SCO5073, Oxidoreductase in Streptomyces coelicolor

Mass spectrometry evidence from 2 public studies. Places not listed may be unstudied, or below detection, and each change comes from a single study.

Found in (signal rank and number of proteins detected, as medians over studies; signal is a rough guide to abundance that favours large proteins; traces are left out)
  cultured cells; #710 of 2000 (2 studies, 530 to 890)

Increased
  Streptomyces coelicolor colonies grown on SFM agar | strain 2H1A vs wild type | 17-fold (n=3)
  Streptomyces coelicolor colonies grown on SFM agar | strain 2H1I vs wild type | 18-fold (n=3)
  Streptomyces coelicolor colonies grown on SFM agar | strain 8H1B vs wild type | 23-fold (n=3)
  Streptomyces coelicolor colonies grown on SFM agar | strain 9H1A vs wild type | 19-fold (n=3)
  Streptomyces coelicolor colonies grown on SFM agar | strain 9H1B vs wild type | 21-fold (n=3)
  Streptomyces coelicolor A3(2) scbA deletion strains grown on solid 79NG medium | atrA overexpression vs empty vector, both in scbA deletion strain, 27 h | 750-fold (n=3)